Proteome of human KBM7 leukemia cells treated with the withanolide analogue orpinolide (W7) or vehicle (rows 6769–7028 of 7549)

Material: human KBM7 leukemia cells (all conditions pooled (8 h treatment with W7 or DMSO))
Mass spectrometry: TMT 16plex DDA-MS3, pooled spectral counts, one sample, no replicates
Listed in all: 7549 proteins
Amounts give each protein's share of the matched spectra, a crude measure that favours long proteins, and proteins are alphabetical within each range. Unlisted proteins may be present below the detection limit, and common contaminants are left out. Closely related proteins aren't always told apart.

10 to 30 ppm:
{"symbol": "ABHD6", "protein name": "Monoacylglycerol lipase ABHD6"}
{"symbol": "ADAMTS7", "protein name": "A disintegrin and metalloproteinase with thrombospondin motifs 7"}
{"symbol": "ADAT1", "protein name": "tRNA-specific adenosine deaminase 1"}
{"symbol": "AGFG2", "protein name": "Arf-GAP domain and FG repeat-containing protein 2"}
{"symbol": "AKAP10", "protein name": "A-kinase anchor protein 10, mitochondrial"}
{"symbol": "AKT1S1", "protein name": "Proline-rich AKT1 substrate 1"}
{"symbol": "ALKBH3", "protein name": "Alpha-ketoglutarate-dependent dioxygenase alkB homolog 3"}
{"symbol": "ALOX5", "protein name": "Polyunsaturated fatty acid 5-lipoxygenase"}
{"symbol": "ANKRD35", "protein name": "Ankyrin repeat domain-containing protein 35"}
{"symbol": "ARL15", "protein name": "ADP-ribosylation factor-like protein 15"}
{"symbol": "ARL5B", "protein name": "ADP-ribosylation factor-like protein 5B"}
{"symbol": "ASB9", "protein name": "Ankyrin repeat and SOCS box protein 9"}
{"symbol": "ATXN7L3B", "protein name": "Ataxin-7-like protein 3B"}
{"symbol": "AUTS2", "protein name": "Autism susceptibility gene 2 protein"}
{"symbol": "AXIN1", "protein name": "Axin-1"}
{"symbol": "BAALC", "protein name": "Brain and acute leukemia cytoplasmic protein"}
{"symbol": "BBS4", "protein name": "BBSome complex member BBS4"}
{"symbol": "BCL2L12", "protein name": "Bcl-2-like protein 12"}
{"symbol": "BCL9", "protein name": "B-cell CLL/lymphoma 9 protein"}
{"symbol": "BDH2", "protein name": "Dehydrogenase/reductase SDR family member 6"}
{"symbol": "BLZF1", "protein name": "Golgin-45"}
{"symbol": "BPGM", "protein name": "Bisphosphoglycerate mutase"}
{"symbol": "BTN3A3", "protein name": "Butyrophilin subfamily 3 member A3"}
{"symbol": "C11orf98", "protein name": "Uncharacterized protein C11orf98"}
{"symbol": "C18orf32", "protein name": "UPF0729 protein C18orf32"}
{"symbol": "C1orf50", "protein name": "Uncharacterized protein C1orf50"}
{"symbol": "CAMKK2", "protein name": "Calcium/calmodulin-dependent protein kinase kinase 2"}
{"symbol": "CASTOR1", "protein name": "Cytosolic arginine sensor for mTORC1 subunit 1"}
{"symbol": "CASTOR2", "protein name": "Cytosolic arginine sensor for mTORC1 subunit 2"}
{"symbol": "CBX6", "protein name": "Chromobox protein homolog 6"}
{"symbol": "CCDC112", "protein name": "Coiled-coil domain-containing protein 112"}
{"symbol": "CCNQ", "protein name": "Cyclin-Q"}
{"symbol": "CD180", "protein name": "CD180 antigen"}
{"symbol": "CDC34", "protein name": "Ubiquitin-conjugating enzyme E2 R1"}
{"symbol": "CDK16", "protein name": "Cyclin-dependent kinase 16"}
{"symbol": "CENPX", "protein name": "Centromere protein X"}
{"symbol": "CEP104", "protein name": "Centrosomal protein of 104 kDa"}
{"symbol": "CFAP36", "protein name": "Cilia- and flagella-associated protein 36"}
{"symbol": "CFAP410", "protein name": "Cilia- and flagella-associated protein 410"}
{"symbol": "CFAP418", "protein name": "Cilia- and flagella-associated protein 418"}
{"symbol": "CFAP97", "protein name": "Cilia- and flagella-associated protein 97"}
{"symbol": "CHCHD1", "protein name": "Small ribosomal subunit protein mS37"}
{"symbol": "CHRDL1", "protein name": "Chordin-like protein 1"}
{"symbol": "CHST14", "protein name": "Carbohydrate sulfotransferase 14"}
{"symbol": "CISD3", "protein name": "CDGSH iron-sulfur domain-containing protein 3, mitochondrial"}
{"symbol": "CKS2", "protein name": "Cyclin-dependent kinases regulatory subunit 2"}
{"symbol": "CLN5", "protein name": "Bis(monoacylglycero)phosphate synthase CLN5"}
{"symbol": "CMTM4", "protein name": "CKLF-like MARVEL transmembrane domain-containing protein 4"}
{"symbol": "CNKSR2", "protein name": "Connector enhancer of kinase suppressor of ras 2"}
{"symbol": "CNPY4", "protein name": "Protein canopy homolog 4"}
{"symbol": "COA1", "protein name": "Cytochrome c oxidase assembly factor 1 homolog"}
{"symbol": "COL1A1", "protein name": "Collagen alpha-1(I) chain"}
{"symbol": "COMMD1", "protein name": "COMM domain-containing protein 1"}
{"symbol": "CTNND1", "protein name": "Catenin delta-1"}
{"symbol": "CYBC1", "protein name": "Cytochrome b-245 chaperone 1"}
{"symbol": "DENND11", "protein name": "DENN domain-containing protein 11"}
{"symbol": "DMAC2L", "protein name": "ATP synthase subunit s, mitochondrial"}
{"symbol": "DOK2", "protein name": "Docking protein 2"}
{"symbol": "DTWD2", "protein name": "tRNA-uridine aminocarboxypropyltransferase 2"}
{"symbol": "EBF3", "protein name": "Transcription factor COE3"}
{"symbol": "EDEM1", "protein name": "ER degradation-enhancing alpha-mannosidase-like protein 1"}
{"symbol": "ELF4", "protein name": "ETS-related transcription factor Elf-4"}
{"symbol": "EME1", "protein name": "Structure-specific endonuclease subunit EME1"}
{"symbol": "EVI5", "protein name": "Ecotropic viral integration site 5 protein homolog"}
{"symbol": "EXPH5", "protein name": "Exophilin-5"}
{"symbol": "F8A1", "protein name": "40-kDa huntingtin-associated protein"}
{"symbol": "FAM171A2", "protein name": "Protein FAM171A2"}
{"symbol": "FAM234B", "protein name": "Protein FAM234B"}
{"symbol": "FBXO21", "protein name": "F-box only protein 21"}
{"symbol": "FBXO6", "protein name": "F-box only protein 6"}
{"symbol": "FCF1", "protein name": "rRNA-processing protein FCF1 homolog"}
{"symbol": "FZD7", "protein name": "Frizzled-7"}
{"symbol": "GANC", "protein name": "Neutral alpha-glucosidase C"}
{"symbol": "GJA1", "protein name": "Gap junction alpha-1 protein"}
{"symbol": "GLCCI1", "protein name": "Glucocorticoid-induced transcript 1 protein"}
{"symbol": "GLCE", "protein name": "D-glucuronyl C5-epimerase"}
{"symbol": "GNB5", "protein name": "Guanine nucleotide-binding protein subunit beta-5"}
{"symbol": "GPANK1", "protein name": "G patch domain and ankyrin repeat-containing protein 1"}
{"symbol": "GPSM2", "protein name": "G-protein-signaling modulator 2"}
{"symbol": "GUCD1", "protein name": "Protein GUCD1"}
{"symbol": "H2BC26", "protein name": "Histone H2B type 3-B"}
{"symbol": "HCFC2", "protein name": "Host cell factor 2"}
{"symbol": "HLA-H", "protein name": "Putative HLA class I histocompatibility antigen, alpha chain H"}
{"symbol": "HROB", "protein name": "Homologous recombination OB-fold protein"}
{"symbol": "HSP90AA4P", "protein name": "Putative heat shock protein HSP 90-alpha A4"}
{"symbol": "IFT56", "protein name": "Intraflagellar transport protein 56"}
{"symbol": "IKZF4", "protein name": "Zinc finger protein Eos"}
{"symbol": "INA", "protein name": "Alpha-internexin"}
{"symbol": "IQSEC2", "protein name": "IQ motif and SEC7 domain-containing protein 2"}
{"symbol": "IRAK4", "protein name": "Interleukin-1 receptor-associated kinase 4"}
{"symbol": "ITGA6", "protein name": "Integrin alpha-6"}
{"symbol": "JAK2", "protein name": "Tyrosine-protein kinase JAK2"}
{"symbol": "KATNAL1", "protein name": "Katanin p60 ATPase-containing subunit A-like 1"}
{"symbol": "KIAA1191", "protein name": "Putative monooxygenase p33MONOX"}
{"symbol": "KIAA1586", "protein name": "E3 SUMO-protein ligase KIAA1586"}
{"symbol": "KLF13", "protein name": "Krueppel-like factor 13"}
{"symbol": "KLHL20", "protein name": "Kelch-like protein 20"}
{"symbol": "KLHL6", "protein name": "Kelch-like protein 6"}
{"symbol": "KPTN", "protein name": "KICSTOR complex protein kaptin"}
{"symbol": "KRT87P", "protein name": "Putative keratin-87 protein"}
{"symbol": "LAT", "protein name": "Linker for activation of T-cells family member 1"}
{"symbol": "LGALS8", "protein name": "Galectin-8"}
{"symbol": "LIAS", "protein name": "Lipoyl synthase, mitochondrial"}
{"symbol": "LPGAT1", "protein name": "Acyl-CoA:lysophosphatidylglycerol acyltransferase 1"}
{"symbol": "LRATD2", "protein name": "Protein LRATD2"}
{"symbol": "LRRC1", "protein name": "Leucine-rich repeat-containing protein 1"}
{"symbol": "LYRM4", "protein name": "LYR motif-containing protein 4"}
{"symbol": "MACIR", "protein name": "Macrophage immunometabolism regulator"}
{"symbol": "MAML3", "protein name": "Mastermind-like protein 3"}
{"symbol": "MAP1B", "protein name": "Microtubule-associated protein 1B"}
{"symbol": "MAP3K2", "protein name": "Mitogen-activated protein kinase kinase kinase 2"}
{"symbol": "MARCHF5", "protein name": "E3 ubiquitin-protein ligase MARCHF5"}
{"symbol": "MCEE", "protein name": "Methylmalonyl-CoA epimerase, mitochondrial"}
{"symbol": "MCOLN3", "protein name": "Mucolipin-3"}
{"symbol": "MCRIP1", "protein name": "Mapk-regulated corepressor-interacting protein 1"}
{"symbol": "MDM4", "protein name": "Protein Mdm4"}
{"symbol": "MED26", "protein name": "Mediator of RNA polymerase II transcription subunit 26"}
{"symbol": "MEGF9", "protein name": "Multiple epidermal growth factor-like domains protein 9"}
{"symbol": "MEX3D", "protein name": "RNA-binding protein MEX3D"}
{"symbol": "MFSD8", "protein name": "Major facilitator superfamily domain-containing protein 8"}
{"symbol": "MGAT4B", "protein name": "Alpha-1,3-mannosyl-glycoprotein 4-beta-N-acetylglucosaminyltransferase B"}
{"symbol": "MISP3", "protein name": "Uncharacterized protein MISP3"}
{"symbol": "MRFAP1L2", "protein name": "MORF4 family associated protein 1 like 2"}
{"symbol": "MRPL20", "protein name": "Large ribosomal subunit protein bL20m"}
{"symbol": "MTG1", "protein name": "Mitochondrial ribosome-associated GTPase 1"}
{"symbol": "MTMR4", "protein name": "Phosphatidylinositol-3,5-bisphosphate 3-phosphatase MTMR4"}
{"symbol": "MTNAP1", "protein name": "Mitochondrial nucleoid-associated protein 1"}
{"symbol": "MTRES1", "protein name": "Mitochondrial transcription rescue factor 1"}
{"symbol": "MTRF1L", "protein name": "Peptide chain release factor 1-like, mitochondrial"}
{"symbol": "NABP1", "protein name": "SOSS complex subunit B2"}
{"symbol": "NAPB", "protein name": "Beta-soluble NSF attachment protein"}
{"symbol": "NBDY", "protein name": "Negative regulator of P-body association"}
{"symbol": "NBEAL1", "protein name": "Neurobeachin-like protein 1"}
{"symbol": "NCALD", "protein name": "Neurocalcin-delta"}
{"symbol": "NCKAP5L", "protein name": "Nck-associated protein 5-like"}
{"symbol": "NDUFS7", "protein name": "NADH dehydrogenase [ubiquinone] iron-sulfur protein 7, mitochondrial"}
{"symbol": "NME4", "protein name": "Nucleoside diphosphate kinase, mitochondrial"}
{"symbol": "NMT2", "protein name": "Glycylpeptide N-tetradecanoyltransferase 2"}
{"symbol": "NPW", "protein name": "Neuropeptide W"}
{"symbol": "NTN1", "protein name": "Netrin-1"}
{"symbol": "OTULINL", "protein name": "Inactive ubiquitin thioesterase OTULINL"}
{"symbol": "OXNAD1", "protein name": "Oxidoreductase NAD-binding domain-containing protein 1"}
{"symbol": "PAAT", "protein name": "ATPase PAAT"}
{"symbol": "PAX6", "protein name": "Paired box protein Pax-6"}
{"symbol": "PCP4L1", "protein name": "Purkinje cell protein 4-like protein 1"}
{"symbol": "PDE4A", "protein name": "3',5'-cyclic-AMP phosphodiesterase 4A"}
{"symbol": "PHF1", "protein name": "PHD finger protein 1"}
{"symbol": "PHF20", "protein name": "PHD finger protein 20"}
{"symbol": "PIGA", "protein name": "Phosphatidylinositol N-acetylglucosaminyltransferase subunit A"}
{"symbol": "PIGC", "protein name": "Phosphatidylinositol N-acetylglucosaminyltransferase subunit C"}
{"symbol": "PIGU", "protein name": "GPI-anchor transamidase component PIGU"}
{"symbol": "PIK3IP1", "protein name": "Phosphoinositide-3-kinase-interacting protein 1"}
{"symbol": "PIP4P2", "protein name": "Type 2 phosphatidylinositol 4,5-bisphosphate 4-phosphatase"}
{"symbol": "PISD", "protein name": "Phosphatidylserine decarboxylase proenzyme, mitochondrial"}
{"symbol": "PITPNC1", "protein name": "Cytoplasmic phosphatidylinositol transfer protein 1"}
{"symbol": "PKP4", "protein name": "Plakophilin-4"}
{"symbol": "PLEKHA3", "protein name": "Pleckstrin homology domain-containing family A member 3"}
{"symbol": "PLEKHA8P1", "protein name": "Putative protein PLEKHA9"}
{"symbol": "PLEKHJ1", "protein name": "Pleckstrin homology domain-containing family J member 1"}
{"symbol": "PLXNB1", "protein name": "Plexin-B1"}
{"symbol": "PNPLA8", "protein name": "Calcium-independent phospholipase A2-gamma"}
{"symbol": "POC1A", "protein name": "POC1 centriolar protein homolog A"}
{"symbol": "POF1B", "protein name": "Protein POF1B"}
{"symbol": "PPM1E", "protein name": "Protein phosphatase 1E"}
{"symbol": "PPP1R13L", "protein name": "RelA-associated inhibitor"}
{"symbol": "PRKRIP1", "protein name": "PRKR-interacting protein 1"}
{"symbol": "PRKX", "protein name": "cAMP-dependent protein kinase catalytic subunit PRKX"}
{"symbol": "PRNP", "protein name": "Major prion protein"}
{"symbol": "PROS1", "protein name": "Vitamin K-dependent protein S"}
{"symbol": "PRR11", "protein name": "Proline-rich protein 11"}
{"symbol": "R3HDM2", "protein name": "R3H domain-containing protein 2"}
{"symbol": "RAB29", "protein name": "Ras-related protein Rab-7L1"}
{"symbol": "RAB2B", "protein name": "Ras-related protein Rab-2B"}
{"symbol": "RAB30", "protein name": "Ras-related protein Rab-30"}
{"symbol": "RAB33B", "protein name": "Ras-related protein Rab-33B"}
{"symbol": "RAB3A", "protein name": "Ras-related protein Rab-3A"}
{"symbol": "RAB3B", "protein name": "Ras-related protein Rab-3B"}
{"symbol": "RAB6B", "protein name": "Ras-related protein Rab-6B"}
{"symbol": "RABL2B", "protein name": "Rab-like protein 2B"}
{"symbol": "RAD51C", "protein name": "DNA repair protein RAD51 homolog 3"}
{"symbol": "RAD54L", "protein name": "DNA repair and recombination protein RAD54-like"}
{"symbol": "RBFOX2", "protein name": "RNA binding protein fox-1 homolog 2"}
{"symbol": "RCCD1", "protein name": "RCC1 domain-containing protein 1"}
{"symbol": "RER1", "protein name": "Protein RER1"}
{"symbol": "REV3L", "protein name": "DNA polymerase zeta catalytic subunit"}
{"symbol": "RGP1", "protein name": "RAB6A-GEF complex partner protein 2"}
{"symbol": "RGS14", "protein name": "Regulator of G-protein signaling 14"}
{"symbol": "RNASEH2C", "protein name": "Ribonuclease H2 subunit C"}
{"symbol": "RNF130", "protein name": "E3 ubiquitin-protein ligase RNF130"}
{"symbol": "RNF146", "protein name": "E3 ubiquitin-protein ligase RNF146"}
{"symbol": "RNF170", "protein name": "E3 ubiquitin-protein ligase RNF170"}
{"symbol": "SAC3D1", "protein name": "SAC3 domain-containing protein 1"}
{"symbol": "SCAMP4", "protein name": "Secretory carrier-associated membrane protein 4"}
{"symbol": "SCNM1", "protein name": "Sodium channel modifier 1"}
{"symbol": "SELENOF", "protein name": "Selenoprotein F"}
{"symbol": "SEPHS2", "protein name": "Selenide, water dikinase 2"}
{"symbol": "SETD6", "protein name": "N-lysine methyltransferase SETD6"}
{"symbol": "SGTB", "protein name": "Small glutamine-rich tetratricopeptide repeat-containing protein beta"}
{"symbol": "SH3BP5", "protein name": "SH3 domain-binding protein 5"}
{"symbol": "SIX4", "protein name": "Homeobox protein SIX4"}
{"symbol": "SIX5", "protein name": "Homeobox protein SIX5"}
{"symbol": "SLC19A2", "protein name": "Thiamine transporter 1"}
{"symbol": "SMIM19", "protein name": "Small integral membrane protein 19"}
{"symbol": "SNX10", "protein name": "Sorting nexin-10"}
{"symbol": "SNX11", "protein name": "Sorting nexin-11"}
{"symbol": "SNX14", "protein name": "Sorting nexin-14"}
{"symbol": "SPARC", "protein name": "SPARC"}
{"symbol": "SPOP", "protein name": "Speckle-type POZ protein"}
{"symbol": "SPRTN", "protein name": "DNA-dependent metalloprotease SPRTN"}
{"symbol": "STARD13", "protein name": "StAR-related lipid transfer protein 13"}
{"symbol": "STK39", "protein name": "STE20/SPS1-related proline-alanine-rich protein kinase"}
{"symbol": "STX2", "protein name": "Syntaxin-2"}
{"symbol": "SUMF1", "protein name": "Formylglycine-generating enzyme"}
{"symbol": "SUPT20H", "protein name": "Transcription factor SPT20 homolog"}
{"symbol": "TAF9B", "protein name": "Transcription initiation factor TFIID subunit 9B"}
{"symbol": "TBC1D14", "protein name": "TBC1 domain family member 14"}
{"symbol": "TBC1D7", "protein name": "TBC1 domain family member 7"}
{"symbol": "TCAF2", "protein name": "TRPM8 channel-associated factor 2"}
{"symbol": "TCEA2", "protein name": "Transcription elongation factor A protein 2"}
{"symbol": "TEFM", "protein name": "Transcription elongation factor, mitochondrial"}
{"symbol": "TENT4B", "protein name": "Terminal nucleotidyltransferase 4B"}
{"symbol": "TESK2", "protein name": "Dual specificity testis-specific protein kinase 2"}
{"symbol": "TFPT", "protein name": "TCF3 fusion partner"}
{"symbol": "THTPA", "protein name": "Thiamine-triphosphatase"}
{"symbol": "TMCO6", "protein name": "Transmembrane and coiled-coil domain-containing protein 6"}
{"symbol": "TMED4", "protein name": "Transmembrane emp24 domain-containing protein 4"}
{"symbol": "TMEM186", "protein name": "Transmembrane protein 186"}
{"symbol": "TMEM230", "protein name": "Transmembrane protein 230"}
{"symbol": "TOR1B", "protein name": "Torsin-1B"}
{"symbol": "TOR3A", "protein name": "Torsin-3A"}
{"symbol": "TP53I11", "protein name": "Tumor protein p53-inducible protein 11"}
{"symbol": "TPST2", "protein name": "Protein-tyrosine sulfotransferase 2"}
{"symbol": "TRIAP1", "protein name": "TP53-regulated inhibitor of apoptosis 1"}
{"symbol": "TRIM37", "protein name": "E3 ubiquitin-protein ligase TRIM37"}
{"symbol": "TRIM41", "protein name": "E3 ubiquitin-protein ligase TRIM41"}
{"symbol": "TRMT61B", "protein name": "tRNA (adenine(58)-N(1))-methyltransferase, mitochondrial"}
{"symbol": "TRUB2", "protein name": "Pseudouridylate synthase TRUB2, mitochondrial"}
{"symbol": "TVP23B", "protein name": "Golgi apparatus membrane protein TVP23 homolog B"}
{"symbol": "TYROBP", "protein name": "TYRO protein tyrosine kinase-binding protein"}
{"symbol": "UBE2E2", "protein name": "Ubiquitin-conjugating enzyme E2 E2"}
{"symbol": "UCK1", "protein name": "Uridine-cytidine kinase 1"}
{"symbol": "USP20", "protein name": "Ubiquitin carboxyl-terminal hydrolase 20"}
{"symbol": "VGF", "protein name": "Neurosecretory protein VGF"}
{"symbol": "VMA22", "protein name": "Vacuolar ATPase assembly protein VMA22"}
{"symbol": "VPS26C", "protein name": "Vacuolar protein sorting-associated protein 26C"}
{"symbol": "XYLB", "protein name": "Xylulose kinase"}
{"symbol": "ZBED1", "protein name": "E3 SUMO-protein ligase ZBED1"}
{"symbol": "ZBTB48", "protein name": "Zinc finger and BTB domain-containing protein 48"}
{"symbol": "ZFAT", "protein name": "Zinc finger protein ZFAT"}
{"symbol": "ZFP90", "protein name": "Zinc finger protein 90 homolog"}
{"symbol": "ZFPL1", "protein name": "Zinc finger protein-like 1"}
{"symbol": "ZNF202", "protein name": "Zinc finger protein 202"}
{"symbol": "ZNF263", "protein name": "Zinc finger protein 263"}
{"symbol": "ZNF335", "protein name": "Zinc finger protein 335"}
{"symbol": "ZNF362", "protein name": "Zinc finger protein 362"}
{"symbol": "ZNF627", "protein name": "Zinc finger protein 627"}
{"symbol": "ZNF670", "protein name": "Zinc finger protein 670"}
{"symbol": "ZNF688", "protein name": "Zinc finger protein 688"}
{"symbol": "ZNF765", "protein name": "Zinc finger protein 765"}
{"symbol": "ZNF839", "protein name": "Zinc finger protein 839"}